**mRpS28 – FI07234p in Drosophila melanogaster [A1ZBA5]**

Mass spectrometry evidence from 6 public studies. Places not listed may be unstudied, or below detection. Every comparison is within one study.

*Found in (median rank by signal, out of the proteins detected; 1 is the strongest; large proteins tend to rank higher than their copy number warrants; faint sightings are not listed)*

* flight muscle — rank 1100 of 2200 (1 study)
* larva — rank 2500 of 5100 (2 studies, 1900 to 3100)
* prepupa — rank 3000 of 6900 (1 study)
* testis — rank 3900 of 5700 (1 study)

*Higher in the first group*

* heterozygous atg2 mutation vs mtDNA mutator alone [whole third instar Drosophila melanogaster larvae]: 1.6-fold (n=4)
* heterozygous dilp1 mutation vs mtDNA mutator alone [whole third instar Drosophila melanogaster larvae]: 1.6-fold (n=4)

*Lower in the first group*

* P. entomophila infection (16 h) vs uninfected [dissected guts of adult male Drosophila melanogaster]: 1.6-fold (n=5)
* P. entomophila infection (16 h) vs uninfected [dissected guts of adult female Drosophila melanogaster]: 1.8-fold (n=5)
* salm knockdown vs wild type [indirect flight muscles of adult Drosophila melanogaster]: 1.6-fold (n=2)

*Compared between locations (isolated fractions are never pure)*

* jump muscle vs flight muscle [Drosophila melanogaster]: 4.7-fold lower (n=2)